Phocaeicola dorei proteins in a mixed biofilm with Clostridioides difficile

Phocaeicola dorei, a gut Bacteroides-group commensal, was grown as a biofilm together with the diarrhoeal pathogen Clostridioides difficile. Both were inoculated in equal amounts into pre-reduced SAB+ broth and cultured anaerobically. The study proposes that Bacteroides in such mixed communities produce proline, which C. difficile ferments through the Stickland pathway, and that this represses C. difficile toxin synthesis.

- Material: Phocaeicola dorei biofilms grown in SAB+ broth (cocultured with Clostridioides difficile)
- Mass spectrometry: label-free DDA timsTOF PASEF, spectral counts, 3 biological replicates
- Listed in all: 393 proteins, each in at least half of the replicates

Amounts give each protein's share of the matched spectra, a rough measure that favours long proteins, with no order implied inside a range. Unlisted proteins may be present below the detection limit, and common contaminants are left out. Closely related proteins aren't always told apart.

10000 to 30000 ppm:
{"Symbol": "CE91St7_06630", "Protein": "SusD/RagB family nutrient-binding outer membrane lipoprotein"}
{"Symbol": "CE91St7_28160", "Protein": "NigD-like C-terminal beta sandwich domain-containing protein"}
{"Symbol": "CE91St7_28620", "Protein": "Uncharacterized protein"}
{"Symbol": "CE91St7_37060", "Protein": "Tetratricopeptide repeat protein"}
{"Symbol": "dnaK", "Protein": "Chaperone protein DnaK"}
{"Symbol": "DWW04_09560", "Protein": "Tetratricopeptide repeat protein"}
{"Symbol": "E1I98_05670", "Protein": "Heme-binding protein"}
{"Symbol": "E1I98_18895", "Protein": "DUF4925 domain-containing protein"}
{"Symbol": "E1I98_22265", "Protein": "RagB/SusD family nutrient uptake outer membrane protein"}
{"Symbol": "FSA04_08060", "Protein": "Putative beta-lactamase-inhibitor-like PepSY-like domain-containing protein"}
{"Symbol": "FSA04_16420", "Protein": "OmpH family outer membrane protein"}
{"Symbol": "gap", "Protein": "NAD-dependent glyceraldehyde-3-phosphate dehydrogenase"}
{"Symbol": "groL", "Protein": "Chaperonin GroEL"}
{"Symbol": "mdh", "Protein": "Malate dehydrogenase"}
{"Symbol": "pckA", "Protein": "Phosphoenolpyruvate carboxykinase (ATP)"}
{"Symbol": "rplL", "Protein": "Large ribosomal subunit protein bL12"}
{"Symbol": "RVH45_03675", "Protein": "DUF4270 domain-containing protein"}
{"Symbol": "tpiA", "Protein": "Triosephosphate isomerase"}

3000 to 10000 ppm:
{"Symbol": "A0A076IK30", "Protein name": "Peptidyl-prolyl cis-trans isomerase"}
{"Symbol": "A0A076J593", "Protein name": "Alkaline phosphatase"}
{"Symbol": "ahpC", "Protein name": "Alkyl hydroperoxide reductase C"}
{"Symbol": "aspS", "Protein name": "Aspartate--tRNA ligase"}
{"Symbol": "CE91St7_00160", "Protein name": "DNA-binding response regulator"}
{"Symbol": "CE91St7_01890", "Protein name": "Aminotransferase"}
{"Symbol": "CE91St7_02370", "Protein name": "Glucokinase"}
{"Symbol": "CE91St7_02460", "Protein name": "FimB/Mfa2 family fimbrial subunit"}
{"Symbol": "CE91St7_03630", "Protein name": "Histidine decarboxylase"}
{"Symbol": "CE91St7_06680", "Protein name": "SusD/RagB family nutrient-binding outer membrane lipoprotein"}
{"Symbol": "CE91St7_10100", "Protein name": "Uncharacterized protein"}
{"Symbol": "CE91St7_17040", "Protein name": "Peptidyl-prolyl cis-trans isomerase"}
{"Symbol": "CE91St7_17260", "Protein name": "DUF4374 domain-containing protein"}
{"Symbol": "CE91St7_19430", "Protein name": "Class II fructose-1,6-bisphosphate aldolase"}
{"Symbol": "CE91St7_21190", "Protein name": "Fumarate hydratase class I"}
{"Symbol": "CE91St7_22780", "Protein name": "Energy transducer TonB"}
{"Symbol": "CE91St7_22830", "Protein name": "Biopolymer transporter ExbD"}
{"Symbol": "CE91St7_22840", "Protein name": "Biopolymer transporter ExbD"}
{"Symbol": "CE91St7_23660", "Protein name": "Peptidase M13"}
{"Symbol": "CE91St7_24090", "Protein name": "Aminopeptidase"}
{"Symbol": "CE91St7_24380", "Protein name": "Collagen-like protein"}
{"Symbol": "CE91St7_28110", "Protein name": "GGGtGRT protein"}
{"Symbol": "CE91St7_28120", "Protein name": "Nitrogen-fixing protein NifU"}
{"Symbol": "CE91St7_28450", "Protein name": "Uncharacterized protein"}
{"Symbol": "CE91St7_28720", "Protein name": "Peptidylprolyl isomerase"}
{"Symbol": "CE91St7_28950", "Protein name": "Small ribosomal subunit protein bS1"}
{"Symbol": "CE91St7_29040", "Protein name": "DUF4251 domain-containing protein"}
{"Symbol": "CE91St7_30020", "Protein name": "Membrane protein"}
{"Symbol": "CE91St7_31540", "Protein name": "DUF4625 domain-containing protein"}
{"Symbol": "CE91St7_31830", "Protein name": "Do family serine endopeptidase"}
{"Symbol": "CE91St7_32140", "Protein name": "DUF1573 domain-containing protein"}
{"Symbol": "CE91St7_36950", "Protein name": "AAA domain-containing protein"}
{"Symbol": "CE91St7_38540", "Protein name": "AhpC/TSA family protein"}
{"Symbol": "CE91St7_44130", "Protein name": "Heat-shock protein"}
{"Symbol": "CE91St7_46570", "Protein name": "Uncharacterized protein"}
{"Symbol": "CE91St7_46580", "Protein name": "Beta-lactamase-inhibitor-like PepSY-like domain-containing protein"}
{"Symbol": "DWW04_02480", "Protein name": "Lipoprotein"}
{"Symbol": "DWW04_04355", "Protein name": "PepSY-like domain-containing protein"}
{"Symbol": "DWW04_04920", "Protein name": "Tetratricopeptide repeat protein"}
{"Symbol": "DWW04_05280", "Protein name": "DUF5034 domain-containing protein"}
{"Symbol": "DWW04_11315", "Protein name": "Chaperone protein HtpG"}
{"Symbol": "E1I98_20405", "Protein name": "Cell surface protein"}
{"Symbol": "E1J06_02005", "Protein name": "DUF4980 domain-containing protein"}
{"Symbol": "E1J06_02885", "Protein name": "RagB/SusD family nutrient uptake outer membrane protein"}
{"Symbol": "E1J06_09385", "Protein name": "PepSY domain-containing protein"}
{"Symbol": "E1J06_13170", "Protein name": "Lipoprotein"}
{"Symbol": "E1J06_18920", "Protein name": "SusD/RagB family nutrient-binding outer membrane lipoprotein"}
{"Symbol": "F2Y44_21255", "Protein name": "RagB/SusD family nutrient uptake outer membrane protein"}
{"Symbol": "F2Y51_11580", "Protein name": "Fimbrillin family protein"}
{"Symbol": "F2Y51_19185", "Protein name": "DUF4831 family protein"}
{"Symbol": "F2Y51_22365", "Protein name": "Malate dehydrogenase"}
{"Symbol": "F2Y61_13745", "Protein name": "Superoxide dismutase"}
{"Symbol": "F2Y61_22950", "Protein name": "Cell surface protein"}
{"Symbol": "F2Z07_12020", "Protein name": "DUF3869 domain-containing protein"}
{"Symbol": "F2Z07_15665", "Protein name": "Peptidase S41"}
{"Symbol": "FSA04_01995", "Protein name": "Uncharacterized protein"}
{"Symbol": "fusA", "Protein name": "Elongation factor G"}
{"Symbol": "GKD17_04660", "Protein name": "DUF4136 domain-containing protein"}
{"Symbol": "GKD17_08405", "Protein name": "DUF5017 domain-containing protein"}
{"Symbol": "gnd", "Protein name": "6-phosphogluconate dehydrogenase, decarboxylating"}
{"Symbol": "greA", "Protein name": "Transcription elongation factor GreA"}
{"Symbol": "groS", "Protein name": "Co-chaperonin GroES"}
{"Symbol": "KSU80_03210", "Protein name": "PDZ domain-containing protein"}
{"Symbol": "KSU80_04200", "Protein name": "YncE family protein"}
{"Symbol": "nifJ", "Protein name": "Pyruvate:ferredoxin (Flavodoxin) oxidoreductase"}
{"Symbol": "pfp", "Protein name": "Pyrophosphate--fructose 6-phosphate 1-phosphotransferase"}
{"Symbol": "pgi", "Protein name": "Glucose-6-phosphate isomerase"}
{"Symbol": "pgk", "Protein name": "Phosphoglycerate kinase"}
{"Symbol": "pnp", "Protein name": "Polyribonucleotide nucleotidyltransferase"}
{"Symbol": "pta", "Protein name": "Phosphate acetyltransferase"}
{"Symbol": "purC", "Protein name": "Phosphoribosylaminoimidazole-succinocarboxamide synthase"}
{"Symbol": "QNN11_06320", "Protein name": "PepSY-like domain-containing protein"}
{"Symbol": "QNN11_10980", "Protein name": "Bifunctional metallophosphatase/5'-nucleotidase"}
{"Symbol": "QNN11_11210", "Protein name": "Metallophosphoesterase"}
{"Symbol": "raiA", "Protein name": "RNA polymerase subunit sigma-54"}
{"Symbol": "rplK", "Protein name": "Large ribosomal subunit protein uL11"}
{"Symbol": "RVH45_19965", "Protein name": "PCMD domain-containing protein"}
{"Symbol": "tig", "Protein name": "Trigger factor"}
{"Symbol": "trxA", "Protein name": "Thioredoxin"}
{"Symbol": "tsf", "Protein name": "Elongation factor Ts"}
{"Symbol": "tuf", "Protein name": "Elongation factor Tu"}

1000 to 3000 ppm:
{"Gene": "A0A076IPM6", "Name": "Serine protease"}
{"Gene": "ackA", "Name": "Acetate kinase"}
{"Gene": "acpP", "Name": "Acyl carrier protein"}
{"Gene": "argF'", "Name": "N-succinylornithine carbamoyltransferase"}
{"Gene": "atpD", "Name": "ATP synthase subunit beta"}
{"Gene": "bglX", "Name": "Periplasmic beta-glucosidase"}
{"Gene": "CE91St7_02860", "Name": "Calycin-like domain-containing protein"}
{"Gene": "CE91St7_03620", "Name": "Acyl-CoA dehydrogenase"}
{"Gene": "CE91St7_04950", "Name": "Nucleotidyltransferase"}
{"Gene": "CE91St7_05080", "Name": "Beta-lactamase-inhibitor-like PepSY-like domain-containing protein"}
{"Gene": "CE91St7_05260", "Name": "Redoxin domain-containing protein"}
{"Gene": "CE91St7_05280", "Name": "Membrane protein"}
{"Gene": "CE91St7_05390", "Name": "Peptidylprolyl isomerase"}
{"Gene": "CE91St7_05470", "Name": "RNA-binding protein"}
{"Gene": "CE91St7_06580", "Name": "SusD/RagB family nutrient-binding outer membrane lipoprotein"}
{"Gene": "CE91St7_08910", "Name": "Membrane protein"}
{"Gene": "CE91St7_13560", "Name": "Tricorn protease homolog"}
{"Gene": "CE91St7_14040", "Name": "Minor fimbrium subunit Mfa1 C-terminal domain-containing protein"}
{"Gene": "CE91St7_14210", "Name": "DUF3836 domain-containing protein"}
{"Gene": "CE91St7_17050", "Name": "Peptidyl-prolyl cis-trans isomerase"}
{"Gene": "CE91St7_17410", "Name": "Membrane protein"}
{"Gene": "CE91St7_18870", "Name": "Nitroreductase"}
{"Gene": "CE91St7_19370", "Name": "Fructokinase"}
{"Gene": "CE91St7_21040", "Name": "Chromosome segregation protein SMC"}
{"Gene": "CE91St7_26060", "Name": "transketolase"}
{"Gene": "CE91St7_26300", "Name": "Peptidoglycan hydrolase"}
{"Gene": "CE91St7_26630", "Name": "NADH peroxidase"}
{"Gene": "CE91St7_29050", "Name": "DUF4251 domain-containing protein"}
{"Gene": "CE91St7_29350", "Name": "DUF4847 domain-containing protein"}
{"Gene": "CE91St7_30010", "Name": "SusC/RagA family TonB-linked outer membrane protein"}
{"Gene": "CE91St7_30080", "Name": "Choloylglycine hydrolase"}
{"Gene": "CE91St7_31590", "Name": "Histone H1"}
{"Gene": "CE91St7_31860", "Name": "Clostripain"}
{"Gene": "CE91St7_32870", "Name": "Beta sliding clamp"}
{"Gene": "CE91St7_33670", "Name": "Putative beta-lactamase-inhibitor-like PepSY-like domain-containing protein"}
{"Gene": "CE91St7_37280", "Name": "Beta-D-galactosidase"}
{"Gene": "CE91St7_37500", "Name": "Membrane protein"}
{"Gene": "CE91St7_38630", "Name": "ATP synthase subunit E"}
{"Gene": "CE91St7_38720", "Name": "Ferritin"}
{"Gene": "CE91St7_41000", "Name": "Phospho-sugar mutase"}
{"Gene": "CE91St7_42740", "Name": "Diguanylate cyclase"}
{"Gene": "CE91St7_42850", "Name": "Aspartate ammonia-lyase"}
{"Gene": "CE91St7_43410", "Name": "Carboxypeptidase-like regulatory domain-containing protein"}
{"Gene": "CE91St7_43470", "Name": "Glutamine--tRNA ligase"}
{"Gene": "CE91St7_44740", "Name": "Membrane protein"}
{"Gene": "CE91St7_44920", "Name": "YtxH domain-containing protein"}
{"Gene": "cfxA", "Name": "Beta-lactamase"}
{"Gene": "dapA", "Name": "4-hydroxy-tetrahydrodipicolinate synthase"}
{"Gene": "DWW04_06305", "Name": "NigD-like protein"}
{"Gene": "DWW04_06365", "Name": "Uncharacterized protein"}
{"Gene": "DWW04_09715", "Name": "adenosylhomocysteine nucleosidase"}
{"Gene": "DWW04_14605", "Name": "Methylcobamide--CoM methyltransferase"}
{"Gene": "DWW04_14750", "Name": "DUF3127 domain-containing protein"}
{"Gene": "DWW04_15070", "Name": "beta-N-acetylhexosaminidase"}
{"Gene": "DWW04_16000", "Name": "DUF4595 domain-containing protein"}
{"Gene": "DWW04_16095", "Name": "Efflux RND transporter periplasmic adaptor subunit"}
{"Gene": "DWW04_18385", "Name": "DUF4468 domain-containing protein"}
{"Gene": "DWW04_19300", "Name": "Type VI secretion system needle protein Hcp"}
{"Gene": "E1I98_02355", "Name": "Insulinase family protein"}
{"Gene": "E1I98_05735", "Name": "TonB-dependent receptor"}
{"Gene": "E1I98_12025", "Name": "Hsp20 family protein"}
{"Gene": "E1I98_13925", "Name": "S9 family peptidase"}
{"Gene": "E1I98_18560", "Name": "RagB/SusD family nutrient uptake outer membrane protein"}
{"Gene": "E1I98_18755", "Name": "DUF3244 domain-containing protein"}
{"Gene": "E1I98_23340", "Name": "DUF5033 domain-containing protein"}
{"Gene": "E1J06_02640", "Name": "RagB/SusD family nutrient uptake outer membrane protein"}
{"Gene": "E1J06_26470", "Name": "SusC/RagA family TonB-linked outer membrane protein"}
{"Gene": "E1J06_26475", "Name": "RagB/SusD family nutrient uptake outer membrane protein"}
{"Gene": "eno", "Name": "Enolase"}
{"Gene": "F2Y44_22940", "Name": "Integration host factor subunit beta"}
{"Gene": "F2Y51_03190", "Name": "TlpA family protein disulfide reductase"}
{"Gene": "F2Y51_04250", "Name": "Lipoprotein"}
{"Gene": "F2Y51_07085", "Name": "DUF6242 domain-containing protein"}
{"Gene": "F2Y51_07435", "Name": "TonB-dependent receptor"}
{"Gene": "F2Y51_12475", "Name": "Fimbrillin family protein"}
{"Gene": "F2Y61_05060", "Name": "TonB-dependent receptor"}
{"Gene": "F2Y61_07805", "Name": "DUF2723 domain-containing protein"}
{"Gene": "F2Z07_08620", "Name": "Flavodoxin"}
{"Gene": "F2Z07_17610", "Name": "DUF4890 domain-containing protein"}
{"Gene": "F2Z07_25670", "Name": "Major capsid protein"}
{"Gene": "fabD", "Name": "Malonyl CoA-acyl carrier protein transacylase"}
{"Gene": "fabF", "Name": "3-oxoacyl-[acyl-carrier-protein] synthase 2"}
{"Gene": "frr", "Name": "Ribosome-recycling factor"}
{"Gene": "FSA04_01460", "Name": "Peptidase M75"}
{"Gene": "FSA04_01800", "Name": "HU family DNA-binding protein"}
{"Gene": "FSA04_06635", "Name": "beta-N-acetylhexosaminidase"}
{"Gene": "FSA04_07590", "Name": "D-2-hydroxyacid dehydrogenase"}
{"Gene": "FSA04_07825", "Name": "Antibiotic biosynthesis monooxygenase"}
{"Gene": "FSA04_09460", "Name": "DUF3872 domain-containing protein"}
{"Gene": "FSA04_14270", "Name": "Lipoprotein"}
{"Gene": "galE", "Name": "UDP-glucose 4-epimerase"}
{"Gene": "GKD17_07700", "Name": "Minor fimbrium subunit Mfa1 C-terminal domain-containing protein"}
{"Gene": "GKD17_08400", "Name": "TonB-dependent receptor plug domain-containing protein"}
{"Gene": "GKD17_11670", "Name": "Protein BatD"}
{"Gene": "GKD17_14090", "Name": "Uncharacterized protein"}
{"Gene": "GKD17_15255", "Name": "Linear amide C-N hydrolase"}
{"Gene": "GKD17_23160", "Name": "Flavin reductase family protein"}
{"Gene": "gpmI", "Name": "2,3-bisphosphoglycerate-independent phosphoglycerate mutase"}
{"Gene": "grpE", "Name": "Protein GrpE"}
{"Gene": "guaA2", "Name": "GMP synthase (glutamine-hydrolyzing)"}
{"Gene": "guaB", "Name": "Inosine-5'-monophosphate dehydrogenase"}
{"Gene": "ilvC", "Name": "Ketol-acid reductoisomerase"}
{"Gene": "kbl", "Name": "2-amino-3-ketobutyrate coenzyme A ligase"}
{"Gene": "luxS", "Name": "S-ribosylhomocysteine lyase"}
{"Gene": "mce", "Name": "Methylmalonyl-CoA epimerase"}
{"Gene": "nagB", "Name": "Glucosamine-6-phosphate deaminase"}
{"Gene": "pepD", "Name": "Cytosol non-specific dipeptidase"}
{"Gene": "pyk", "Name": "Pyruvate kinase"}
{"Gene": "pyrE", "Name": "Orotate phosphoribosyltransferase"}
{"Gene": "QNN11_12055", "Name": "starch synthase"}
{"Gene": "QNN11_17490", "Name": "Glutamate decarboxylase"}
{"Gene": "QNN11_19110", "Name": "DUF4249 domain-containing protein"}
{"Gene": "QNN11_20465", "Name": "Glutamate dehydrogenase"}
{"Gene": "QNN11_21910", "Name": "DUF1566 domain-containing protein"}
{"Gene": "rbfA", "Name": "Ribosome-binding factor A"}
{"Gene": "rplA", "Name": "Large ribosomal subunit protein uL1"}
{"Gene": "rplB", "Name": "Large ribosomal subunit protein uL2"}
{"Gene": "rplC", "Name": "Large ribosomal subunit protein uL3"}
{"Gene": "rplE", "Name": "Large ribosomal subunit protein uL5"}
{"Gene": "rplI", "Name": "Large ribosomal subunit protein bL9"}
{"Gene": "rplJ", "Name": "Large ribosomal subunit protein uL10"}
{"Gene": "rplO", "Name": "Large ribosomal subunit protein uL15"}
{"Gene": "rplQ", "Name": "Large ribosomal subunit protein bL17"}
{"Gene": "rplS", "Name": "Large ribosomal subunit protein bL19"}
{"Gene": "rplT", "Name": "Large ribosomal subunit protein bL20"}
{"Gene": "rplV", "Name": "Large ribosomal subunit protein uL22"}
{"Gene": "rplY", "Name": "Large ribosomal subunit protein bL25"}
{"Gene": "rpmD", "Name": "Large ribosomal subunit protein uL30"}
{"Gene": "rpsB", "Name": "Small ribosomal subunit protein uS2"}
{"Gene": "rpsD", "Name": "Small ribosomal subunit protein uS4"}
{"Gene": "rpsE", "Name": "Small ribosomal subunit protein uS5"}
{"Gene": "rpsF", "Name": "Small ribosomal subunit protein bS6"}
{"Gene": "rpsG", "Name": "Small ribosomal subunit protein uS7"}
{"Gene": "rpsH", "Name": "Small ribosomal subunit protein uS8"}
{"Gene": "rpsJ", "Name": "Small ribosomal subunit protein uS10"}
{"Gene": "rpsO", "Name": "Small ribosomal subunit protein uS15"}
{"Gene": "rpsP", "Name": "Small ribosomal subunit protein bS16"}
{"Gene": "RVH45_01930", "Name": "TonB-dependent receptor"}
{"Gene": "RVH45_10390", "Name": "GatB/YqeY domain-containing protein"}
{"Gene": "RVH45_23580", "Name": "Transglutaminase domain-containing protein"}
{"Gene": "serC", "Name": "Phosphoserine aminotransferase"}
{"Gene": "tpx", "Name": "Thiol peroxidase"}

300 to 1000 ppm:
{"Gene": "A0A5C6L705", "Name": "Nitroreductase"}
{"Gene": "adk", "Name": "Adenylate kinase"}
{"Gene": "alaS", "Name": "Alanine--tRNA ligase"}
{"Gene": "ansB", "Name": "L-asparaginase 2"}
{"Gene": "CE91St7_00810", "Name": "Glycosyl hydrolase-like 10 domain-containing protein"}
{"Gene": "CE91St7_02550", "Name": "Peptidase S41"}
{"Gene": "CE91St7_06270", "Name": "alpha-L-fucosidase"}
{"Gene": "CE91St7_06370", "Name": "PASTA domain-containing protein"}
{"Gene": "CE91St7_06870", "Name": "DUF4251 domain-containing protein"}
{"Gene": "CE91St7_07110", "Name": "Endonuclease"}
{"Gene": "CE91St7_07630", "Name": "DUF4252 domain-containing protein"}
{"Gene": "CE91St7_08150", "Name": "Outer membrane beta-barrel protein"}
{"Gene": "CE91St7_10160", "Name": "DUF4249 domain-containing protein"}
{"Gene": "CE91St7_13180", "Name": "Rubrerythrin"}
{"Gene": "CE91St7_13620", "Name": "Arylsulfatase"}
{"Gene": "CE91St7_15300", "Name": "Uncharacterized protein"}
{"Gene": "CE91St7_17110", "Name": "HIT domain-containing protein"}
{"Gene": "CE91St7_17400", "Name": "DUF2795 domain-containing protein"}
{"Gene": "CE91St7_19310", "Name": "Meso-diaminopimelate D-dehydrogenase"}
{"Gene": "CE91St7_19670", "Name": "Phosphohexomutase"}
{"Gene": "CE91St7_22960", "Name": "Thioesterase"}
{"Gene": "CE91St7_23240", "Name": "Enoyl-[acyl-carrier-protein] reductase"}
{"Gene": "CE91St7_23810", "Name": "Flavodoxin"}
{"Gene": "CE91St7_24240", "Name": "N-acetyltransferase"}
{"Gene": "CE91St7_25200", "Name": "Septum formation initiator family protein"}
{"Gene": "CE91St7_25790", "Name": "Uncharacterized protein"}
{"Gene": "CE91St7_26550", "Name": "Dabb family protein"}
{"Gene": "CE91St7_26820", "Name": "DUF4923 domain-containing protein"}
{"Gene": "CE91St7_29190", "Name": "Inositol-3-phosphate synthase"}
{"Gene": "CE91St7_31850", "Name": "Uncharacterized protein"}
{"Gene": "CE91St7_32400", "Name": "Glutamine synthetase"}
{"Gene": "CE91St7_32860", "Name": "3'-5' exonuclease"}
{"Gene": "CE91St7_34900", "Name": "Molecular chaperone DnaK"}
{"Gene": "CE91St7_36870", "Name": "CinA family protein"}
{"Gene": "CE91St7_37000", "Name": "Tetratricopeptide repeat protein"}
{"Gene": "CE91St7_40320", "Name": "Uridine phosphorylase"}
{"Gene": "CE91St7_41220", "Name": "HIT domain-containing protein"}
{"Gene": "CE91St7_44760", "Name": "Cell division protein"}
{"Gene": "clpB", "Name": "Chaperone protein ClpB"}
{"Gene": "cysK", "Name": "Cysteine synthase"}
{"Gene": "ddl", "Name": "D-alanine--D-alanine ligase"}
{"Gene": "deoC", "Name": "Deoxyribose-phosphate aldolase"}
{"Gene": "DWW04_04780", "Name": "Nitroreductase family protein"}
{"Gene": "DWW04_05155", "Name": "LptE family protein"}
{"Gene": "DWW04_06740", "Name": "Glycosidase"}
{"Gene": "DWW04_06960", "Name": "SusC/RagA family TonB-linked outer membrane protein"}
{"Gene": "DWW04_08645", "Name": "DUF4292 domain-containing protein"}
{"Gene": "DWW04_10750", "Name": "Riboflavin synthase"}
{"Gene": "DWW04_14095", "Name": "TonB-dependent receptor"}
{"Gene": "DWW04_15445", "Name": "RagB/SusD family nutrient uptake outer membrane protein"}
{"Gene": "DWW04_18810", "Name": "DUF3332 domain-containing protein"}
{"Gene": "DWW04_19365", "Name": "Type VI secretion system contractile sheath protein TssC"}
{"Gene": "E1I98_00435", "Name": "Capsule biosynthesis protein"}
{"Gene": "E1I98_12590", "Name": "Xaa-Pro aminopeptidase"}
{"Gene": "E1I98_18110", "Name": "Glycoside hydrolase family 2 protein"}
{"Gene": "E1I98_24060", "Name": "Glycoside hydrolase"}
{"Gene": "E1J06_00065", "Name": "Cell surface protein"}
{"Gene": "E1J06_02625", "Name": "RagB/SusD family nutrient uptake outer membrane protein"}
{"Gene": "E1J06_06345", "Name": "Porin"}
{"Gene": "E1J06_10350", "Name": "beta-N-acetylhexosaminidase"}
{"Gene": "E1J06_18625", "Name": "TonB-dependent receptor"}
{"Gene": "E1J06_19610", "Name": "Efflux RND transporter permease subunit"}
{"Gene": "E1J06_19620", "Name": "TolC family protein"}
{"Gene": "E1J06_22230", "Name": "DUF4374 domain-containing protein"}
{"Gene": "E1J06_23075", "Name": "Uncharacterized protein"}
{"Gene": "F2Y44_21580", "Name": "Dihydroorotase catalytic domain-containing protein"}
{"Gene": "F2Y44_22015", "Name": "Family 10 glycosylhydrolase"}
{"Gene": "F2Y51_02705", "Name": "DUF4876 domain-containing protein"}
{"Gene": "F2Y51_10760", "Name": "Energy transducer TonB"}
{"Gene": "F2Y51_13185", "Name": "beta-N-acetylhexosaminidase"}
{"Gene": "F2Y51_22165", "Name": "Electron transfer flavoprotein subunit alpha/FixB family protein"}
{"Gene": "F2Y61_11025", "Name": "Xanthan lyase"}
{"Gene": "F2Y61_19660", "Name": "RagB/SusD family nutrient uptake outer membrane protein"}
{"Gene": "F2Z07_05465", "Name": "Thiol:disulfide interchange protein"}
{"Gene": "F2Z07_08950", "Name": "BACON domain-containing protein"}
{"Gene": "F2Z07_09525", "Name": "SufE family protein"}
{"Gene": "F2Z07_17785", "Name": "Endonuclease"}
{"Gene": "F2Z07_20900", "Name": "Dipeptidase"}
{"Gene": "fldA", "Name": "Flavodoxin"}
{"Gene": "FSA04_00535", "Name": "DUF4136 domain-containing protein"}
{"Gene": "FSA04_03720", "Name": "5'-nucleotidase"}
{"Gene": "FSA04_06625", "Name": "Glycoside hydrolase family 2 protein"}
{"Gene": "FSA04_07975", "Name": "phosphoglycolate phosphatase"}
{"Gene": "FSA04_08580", "Name": "Uncharacterized protein"}
{"Gene": "FSA04_10150", "Name": "META domain-containing protein"}
{"Gene": "FSA04_10165", "Name": "thioredoxin-dependent peroxiredoxin"}
{"Gene": "FSA04_10200", "Name": "Biotin/lipoyl-binding protein"}
{"Gene": "FSA04_11340", "Name": "Glycosyl hydrolase family 88"}
{"Gene": "FSA04_13895", "Name": "DJ-1/PfpI family protein"}
{"Gene": "FSA04_13915", "Name": "Peptidoglycan DD-metalloendopeptidase family protein"}
{"Gene": "FSA04_17790", "Name": "RNA-binding protein"}
{"Gene": "GKD17_00455", "Name": "Cation transporter"}
{"Gene": "GKD17_21815", "Name": "Outer membrane lipoprotein carrier protein LolA"}
{"Gene": "glsA", "Name": "Glutaminase"}
{"Gene": "gmd", "Name": "GDP-mannose 4,6-dehydratase"}
{"Gene": "ileS", "Name": "Isoleucine--tRNA ligase"}
{"Gene": "KSU80_03985", "Name": "Dipeptidyl peptidase 3"}
{"Gene": "KSU80_04830", "Name": "Dipeptidyl-peptidase"}
{"Gene": "KSU80_16880", "Name": "Lipocalin family protein"}
{"Gene": "KSU80_19615", "Name": "Quinoprotein amine dehydrogenase"}
{"Gene": "KSU80_21495", "Name": "Glpgli family protein"}
{"Gene": "nadA", "Name": "Quinolinate synthase"}
{"Gene": "panC", "Name": "Pantothenate synthetase"}
{"Gene": "proC", "Name": "Pyrroline-5-carboxylate reductase"}
{"Gene": "pulA", "Name": "Type I pullulanase"}
{"Gene": "purA", "Name": "Adenylosuccinate synthetase"}
{"Gene": "purD", "Name": "Phosphoribosylamine--glycine ligase"}
{"Gene": "pyrF", "Name": "Orotidine 5'-phosphate decarboxylase"}
{"Gene": "pyrH", "Name": "Uridylate kinase"}
{"Gene": "QNN11_06505", "Name": "S9 family peptidase"}
{"Gene": "QNN11_06760", "Name": "Gfo/Idh/MocA family oxidoreductase"}
{"Gene": "QNN11_13345", "Name": "Aminotransferase class I/II-fold pyridoxal phosphate-dependent enzyme"}
{"Gene": "QNN11_22080", "Name": "Peptidylprolyl isomerase"}
{"Gene": "QNN11_22490", "Name": "RagB/SusD family nutrient uptake outer membrane protein"}
{"Gene": "QNN11_22540", "Name": "DUF2156 domain-containing protein"}
{"Gene": "QNN11_23250", "Name": "Uncharacterized protein"}
{"Gene": "recQ", "Name": "DNA helicase RecQ"}
{"Gene": "rocD", "Name": "ornithine aminotransferase"}
{"Gene": "rplD", "Name": "Large ribosomal subunit protein uL4"}
{"Gene": "rplF", "Name": "Large ribosomal subunit protein uL6"}
{"Gene": "rplM", "Name": "Large ribosomal subunit protein uL13"}
{"Gene": "rplP", "Name": "Large ribosomal subunit protein uL16"}
{"Gene": "rplU", "Name": "Large ribosomal subunit protein bL21"}
{"Gene": "rplX", "Name": "Large ribosomal subunit protein uL24"}
{"Gene": "rpmB", "Name": "Large ribosomal subunit protein bL28"}
{"Gene": "rpmC", "Name": "Large ribosomal subunit protein uL29"}
{"Gene": "rpmI", "Name": "Large ribosomal subunit protein bL35"}
{"Gene": "rpoA", "Name": "DNA-directed RNA polymerase subunit alpha"}
{"Gene": "rpoB", "Name": "DNA-directed RNA polymerase subunit beta"}
{"Gene": "rpoC", "Name": "DNA-directed RNA polymerase subunit beta'"}
{"Gene": "rprX", "Name": "histidine kinase"}
{"Gene": "rpsI", "Name": "Small ribosomal subunit protein uS9"}
{"Gene": "rpsR", "Name": "Small ribosomal subunit protein bS18"}
{"Gene": "rpsT", "Name": "Small ribosomal subunit protein bS20"}
{"Gene": "RVH45_01535", "Name": "Glycosyltransferase"}
{"Gene": "RVH45_13235", "Name": "Lipoprotein"}
{"Gene": "RVH45_15715", "Name": "Efflux RND transporter periplasmic adaptor subunit"}
{"Gene": "RVH45_17100", "Name": "M3 family metallopeptidase"}
{"Gene": "RVH45_21080", "Name": "TonB-dependent receptor"}
{"Gene": "RVH45_21725", "Name": "Tricorn protease homolog"}
{"Gene": "secDF", "Name": "Multifunctional fusion protein"}
{"Gene": "serS", "Name": "Serine--tRNA ligase"}

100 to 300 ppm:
{"Symbol": "CE91St7_22730", "Name": "DUF1573 domain-containing protein"}
{"Symbol": "CE91St7_25240", "Name": "DUF4369 domain-containing protein"}
{"Symbol": "DWW04_14340", "Name": "Tetratricopeptide repeat protein"}
{"Symbol": "E1I98_20900", "Name": "alpha-L-fucosidase"}
{"Symbol": "FSA04_09250", "Name": "3-phosphoglycerate dehydrogenase"}
{"Symbol": "pflB", "Name": "Formate acetyltransferase"}
{"Symbol": "pyrD", "Name": "Dihydroorotate dehydrogenase"}
{"Symbol": "recA", "Name": "Protein RecA"}
{"Symbol": "topA", "Name": "DNA topoisomerase 1"}
{"Symbol": "typA", "Name": "Large ribosomal subunit assembly factor BipA"}

The top ranks are glycolytic enzymes, phosphoenolpyruvate carboxykinase, chaperones and several SusD/RagB-family outer membrane nutrient-uptake proteins. Ornithine aminotransferase (rocD), an enzyme linking ornithine and proline metabolism, is detected at low abundance.